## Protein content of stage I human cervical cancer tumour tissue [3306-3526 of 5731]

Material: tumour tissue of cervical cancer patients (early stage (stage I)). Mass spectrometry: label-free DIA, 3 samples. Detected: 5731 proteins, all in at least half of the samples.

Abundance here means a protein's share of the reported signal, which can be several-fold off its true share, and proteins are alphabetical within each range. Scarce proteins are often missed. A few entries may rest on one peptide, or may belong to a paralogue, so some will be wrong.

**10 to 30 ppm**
gene	protein id	protein name
AAAS	Q9NRG9	Aladin
ABCC1	P33527	Multidrug resistance-associated protein 1
ABHD12	Q8N2K0	Lysophosphatidylserine lipase ABHD12
ACADSB	P45954	Short/branched chain specific acyl-CoA dehydrogenase, mitochondrial
ACOT11	Q8WXI4	Acyl-coenzyme A thioesterase 11
ACY1	Q03154	Aminoacylase-1
AIF1L	Q9BQI0	Allograft inflammatory factor 1-like
AIG1	Q9NVV5	Androgen-induced gene 1 protein
ALDH1L1	O75891	Cytosolic 10-formyltetrahydrofolate dehydrogenase
ALG2	Q9H553	Alpha-1,3/1,6-mannosyltransferase ALG2
APIP	Q96GX9	Methylthioribulose-1-phosphate dehydratase
AQP1	P29972	Aquaporin-1
AQR	O60306	RNA helicase aquarius
ARFGAP1	Q8N6T3	ADP-ribosylation factor GTPase-activating protein 1
ASH2L	Q9UBL3	Set1/Ash2 histone methyltransferase complex subunit ASH2
ASL	P04424	Argininosuccinate lyase
ATP2C1	P98194	Calcium-transporting ATPase type 2C member 1
BCAM	P50895	Basal cell adhesion molecule
BCAT1	P54687	Branched-chain-amino-acid aminotransferase, cytosolic
BCCIP	Q9P287	BRCA2 and CDKN1A-interacting protein
BNIP1	Q12981	Vesicle transport protein SEC20
C2CD5	Q86YS7	C2 domain-containing protein 5
CARMIL1	Q5VZK9	F-actin-uncapping protein LRRC16A
CCDC50	Q8IVM0	Coiled-coil domain-containing protein 50
CCS	O14618	Copper chaperone for superoxide dismutase
CD2BP2	O95400	CD2 antigen cytoplasmic tail-binding protein 2
CDC40	O60508	Pre-mRNA-processing factor 17
CHI3L1	P36222	Chitinase-3-like protein 1
CLPTM1L	Q96KA5	Lipid scramblase CLPTM1L
CMC4	P56277	Cx9C motif-containing protein 4
CMPK2	Q5EBM0	UMP-CMP kinase 2, mitochondrial
COA4	Q9NYJ1	Cytochrome c oxidase assembly factor 4 homolog, mitochondrial
COG5	Q9UP83	Conserved oligomeric Golgi complex subunit 5
CORO2A	Q92828	Coronin-2A
CPSF4	O95639	Cleavage and polyadenylation specificity factor subunit 4
CPVL	Q9H3G5	Probable serine carboxypeptidase CPVL
CRLF3	Q8IUI8	Cytokine receptor-like factor 3
CYP2S1	Q96SQ9	Cytochrome P450 2S1
DBR1	Q9UK59	Lariat debranching enzyme
DBT	P11182	Lipoamide acyltransferase component of branched-chain alpha-keto acid dehydrogenase complex, mitochondrial
DCAF7	P61962	DDB1- and CUL4-associated factor 7
DCTN5	Q9BTE1	Dynactin subunit 5
DDB2	Q92466	DNA damage-binding protein 2
DDX39A	O00148	ATP-dependent RNA helicase DDX39A
DDX59	Q5T1V6	Probable ATP-dependent RNA helicase DDX59
DEF6	Q9H4E7	Differentially expressed in FDCP 6 homolog
DHX40	Q8IX18	Probable ATP-dependent RNA helicase DHX40
DNAJA3	Q96EY1	DnaJ homolog subfamily A member 3, mitochondrial
DNAJB2	P25686	DnaJ homolog subfamily B member 2
DOCK6	Q96HP0	Dedicator of cytokinesis protein 6
DPM3	Q9P2X0	Dolichol-phosphate mannosyltransferase subunit 3
DPP4	P27487	Dipeptidyl peptidase 4
DYNLT1	P63172	Dynein light chain Tctex-type 1
ECI2	O75521	Enoyl-CoA delta isomerase 2
EIF2B4	Q9UI10	Translation initiation factor eIF2B subunit delta
EIPR1	Q53HC9	EARP and GARP complex-interacting protein 1
EMC1	Q8N766	ER membrane protein complex subunit 1
ENSG00000030066	ENST00000378460	
ENSG00000105388	ENST00000595403	
ENSG00000115977	ENST00000606389	
ENSG00000160695	ENST00000621676	
ENSG00000181222	ENST00000617998	
EPHX2	P34913	Bifunctional epoxide hydrolase 2
EPN1	Q9Y6I3	Epsin-1
ERBIN	Q96RT1	Erbin
ETV6	P41212	Transcription factor ETV6
EXOC7	Q9UPT5	Exocyst complex component 7
EXOSC8	Q96B26	Exosome complex component RRP43
FAHD2A	Q96GK7	Oxaloacetate tautomerase FAHD2A, mitochondrial
FIP1L1	Q6UN15	Pre-mRNA 3'-end-processing factor FIP1
FLAD1	Q8NFF5	FAD synthase
FNDC3A	Q9Y2H6	Fibronectin type-III domain-containing protein 3A
FOLR2	P14207	Folate receptor beta
FTO	Q9C0B1	Alpha-ketoglutarate-dependent dioxygenase FTO
FTSJ3	Q8IY81	pre-rRNA 2'-O-ribose RNA methyltransferase FTSJ3
FYB1	O15117	FYN-binding protein 1
GAPDHS	O14556	Glyceraldehyde-3-phosphate dehydrogenase, testis-specific
GIGYF2	Q6Y7W6	GRB10-interacting GYF protein 2
GOLIM4	O00461	Golgi integral membrane protein 4
GOPC	Q9HD26	Golgi-associated PDZ and coiled-coil motif-containing protein
GPAA1	O43292	GPI-anchor transamidase component GPAA1
GPR89A/GPR89B	B7ZAQ6	Golgi pH regulator A
GTF2A2	P52657	Transcription initiation factor IIA subunit 2
GTF2F2	P13984	General transcription factor IIF subunit 2
GTPBP1	O00178	GTP-binding protein 1
GUSB	P08236	Beta-glucuronidase
HMGN1	P05114	Non-histone chromosomal protein HMG-14
HNRNPL	P14866	Heterogeneous nuclear ribonucleoprotein L
HPR	P00739	Haptoglobin-related protein
HS1BP3	Q53T59	HCLS1-binding protein 3
HSPA13	P48723	Heat shock 70 kDa protein 13
IGKV2D-24/IGKV2-24	A0A075B6R9	Probable non-functional immunoglobulin kappa variable 2D-24
IGKV6D-41/IGKV6D-21	A0A0C4DH26	Probable non-functional immunoglobulin kappa variable 6D-41
IK	Q13123	Protein Red
IRAG2	Q12912	Inositol 1,4,5-triphosphate receptor associated 2
IRF3	Q14653	Interferon regulatory factor 3
IRF9	Q00978	Interferon regulatory factor 9
ITGA1	P56199	Integrin alpha-1
JMJD6	Q6NYC1	Bifunctional arginine demethylase and lysyl-hydroxylase JMJD6
KDM3B	Q7LBC6	Lysine-specific demethylase 3B
KLC2	Q9H0B6	Kinesin light chain 2
KRAS	P01116	GTPase KRas
LACTB	P83111	Serine beta-lactamase-like protein LACTB, mitochondrial
LAMA5	O15230	Laminin subunit alpha-5
LNPEP	Q9UIQ6	Leucyl-cystinyl aminopeptidase
LPXN	O60711	Leupaxin
LRRC40	Q9H9A6	Leucine-rich repeat-containing protein 40
MAP2	P11137	Microtubule-associated protein 2
MEAK7	Q6P9B6	MTOR-associated protein MEAK7
METAP2	P50579	Methionine aminopeptidase 2
MKI67	P46013	Proliferation marker protein Ki-67
MPZL2	O60487	Myelin protein zero-like protein 2
MRPL28	Q13084	Large ribosomal subunit protein bL28m
MRPL37	Q9BZE1	Large ribosomal subunit protein mL37
MRPL39	Q9NYK5	Large ribosomal subunit protein mL39
MRPL44	Q9H9J2	Large ribosomal subunit protein mL44
MRPL47	Q9HD33	Large ribosomal subunit protein uL29m
MRPL53	Q96EL3	Large ribosomal subunit protein mL53
MRPL57	Q9BQC6	Large ribosomal subunit protein mL63
MTARC2	Q969Z3	Mitochondrial amidoxime reducing component 2
MTCH1	Q9NZJ7	Mitochondrial carrier homolog 1
MTX2	O75431	Metaxin-2
MYBBP1A	Q9BQG0	Myb-binding protein 1A
NAA20	P61599	N-alpha-acetyltransferase 20
NDUFA7	O95182	NADH dehydrogenase [ubiquinone] 1 alpha subcomplex subunit 7
NDUFC2	O95298	NADH dehydrogenase [ubiquinone] 1 subunit C2
NEBL	O76041	Nebulette
NELFCD	Q8IXH7	Negative elongation factor C/D
NELFE	P18615	Negative elongation factor E
NFIX	Q14938	Nuclear factor 1 X-type
NIFK	Q9BYG3	MKI67 FHA domain-interacting nucleolar phosphoprotein
NKRF	O15226	NF-kappa-B-repressing factor
NOSIP	Q9Y314	Nitric oxide synthase-interacting protein
NOTCH3	Q9UM47	Neurogenic locus notch homolog protein 3
NPM3	O75607	Nucleoplasmin-3
NRBP1	Q9UHY1	Nuclear receptor-binding protein
NRF1	Q16656	Nuclear respiratory factor 1
NUDT1	P36639	Oxidized purine nucleoside triphosphate hydrolase
NUP107	P57740	Nuclear pore complex protein Nup107
NUP98	P52948	Nuclear pore complex protein Nup98-Nup96
OPLAH	O14841	5-oxoprolinase
PC	P11498	Pyruvate carboxylase, mitochondrial
PELO	Q9BRX2	Protein pelota homolog
PHLDA3	Q9Y5J5	Pleckstrin homology-like domain family A member 3
PKIG	Q9Y2B9	cAMP-dependent protein kinase inhibitor gamma
PLBD2	Q8NHP8	Putative phospholipase B-like 2
PLD1	Q13393	Phospholipase D1
PLPP3	O14495	Phospholipid phosphatase 3
PLXNB2	O15031	Plexin-B2
POGZ	Q7Z3K3	Pogo transposable element with ZNF domain
PPID	Q08752	Peptidyl-prolyl cis-trans isomerase D
PPIL4	Q8WUA2	Peptidyl-prolyl cis-trans isomerase-like 4
PPP4R2	Q9NY27	Serine/threonine-protein phosphatase 4 regulatory subunit 2
PREB	Q9HCU5	Guanine nucleotide-exchange factor SEC12
PREX1	Q8TCU6	Phosphatidylinositol 3,4,5-trisphosphate-dependent Rac exchanger 1 protein
PRKAB1	Q9Y478	5'-AMP-activated protein kinase subunit beta-1
PRNP	P04156	Major prion protein
PRPF38B	Q5VTL8	Pre-mRNA-splicing factor 38B
PRSS8	Q16651	Prostasin
PRUNE1	Q86TP1	Exopolyphosphatase PRUNE1
PSMB5	P28074	Proteasome subunit beta type-5
PTER	Q96BW5	N-acetyltaurine hydrolase
PTPN13	Q12923	Tyrosine-protein phosphatase non-receptor type 13
PWP1	Q13610	Periodic tryptophan protein 1 homolog
PYCR1	P32322	Pyrroline-5-carboxylate reductase 1, mitochondrial
RAB2B	Q8WUD1	Ras-related protein Rab-2B
RAI1	Q7Z5J4	Retinoic acid-induced protein 1
RALGAPB	Q86X10	Ral GTPase-activating protein subunit beta
RBBP5	Q15291	Retinoblastoma-binding protein 5
RBM22	Q9NW64	Pre-mRNA-splicing factor RBM22
RNF2	Q99496	E3 ubiquitin-protein ligase RING2
RNMT	O43148	mRNA cap guanine-N(7) methyltransferase
RP2	O75695	Protein XRP2
RPRD1A	Q96P16	Regulation of nuclear pre-mRNA domain-containing protein 1A
RRAGC	Q9HB90	Ras-related GTP-binding protein C
RRM2	P31350	Ribonucleoside-diphosphate reductase subunit M2
RTF1	Q92541	RNA polymerase-associated protein RTF1 homolog
SEC63	Q9UGP8	Translocation protein SEC63 homolog
SELL	P14151	L-selectin
SLC1A4	P43007	Neutral amino acid transporter A
SLC44A2	Q8IWA5	Choline transporter-like protein 2
SMARCA2	P51531	SWI/SNF-related matrix-associated actin-dependent regulator of chromatin subfamily A member 2
SMARCC1	Q92922	SWI/SNF complex subunit SMARCC1
SMTN	P53814	Smoothelin
SMYD5	Q6GMV2	Protein-lysine N-trimethyltransferase SMYD5
SNX4	O95219	Sorting nexin-4
SORBS2	O94875	Sorbin and SH3 domain-containing protein 2
SPN	P16150	Leukosialin
STK39	Q9UEW8	STE20/SPS1-related proline-alanine-rich protein kinase
SUN1	O94901	SUN domain-containing protein 1
SUPT4H1	P63272	Transcription elongation factor SPT4
SYNE2	Q8WXH0	Nesprin-2
SYNPO2	Q9UMS6	Synaptopodin-2
TERF2IP	Q9NYB0	Telomeric repeat-binding factor 2-interacting protein 1
TMEM256	Q8N2U0	Transmembrane protein 256
TMEM41A	Q96HV5	Transmembrane protein 41A
TMEM63A	O94886	Mechanosensitive cation channel TMEM63A
TMOD2	Q9NZR1	Tropomodulin-2
TOMM5	Q8N4H5	Mitochondrial import receptor subunit TOM5 homolog
TP53RK	Q96S44	EKC/KEOPS complex subunit TP53RK
TRAM1	Q15629	Translocating chain-associated membrane protein 1
TRIOBP	Q9H2D6	TRIO and F-actin-binding protein
TRMT13	Q9NUP7	tRNA:m(4)X modification enzyme TRM13 homolog
TRNT1	Q96Q11	CCA tRNA nucleotidyltransferase 1, mitochondrial
TRPV2	Q9Y5S1	Transient receptor potential cation channel subfamily V member 2
TSC22D2	O75157	TSC22 domain family protein 2
TSEN15	Q8WW01	tRNA-splicing endonuclease subunit Sen15
TSR2	Q969E8	Pre-rRNA-processing protein TSR2 homolog
TTC38	Q5R3I4	Tetratricopeptide repeat protein 38
TTC9C	Q8N5M4	Tetratricopeptide repeat protein 9C
UFSP2	Q9NUQ7	Ufm1-specific protease 2
USP15	Q9Y4E8	Ubiquitin carboxyl-terminal hydrolase 15
VAMP2	P63027	Vesicle-associated membrane protein 2
VPS37A	Q8NEZ2	Vacuolar protein sorting-associated protein 37A
WDR11	Q9BZH6	WD repeat-containing protein 11
WDR43	Q15061	WD repeat-containing protein 43
WRNIP1	Q96S55	ATPase WRNIP1
YIPF4	Q9BSR8	Protein YIPF4
YTHDF2	Q9Y5A9	YTH domain-containing family protein 2
ZC3H11A	O75152	Zinc finger CCCH domain-containing protein 11A
ZMPSTE24	O75844	CAAX prenyl protease 1 homolog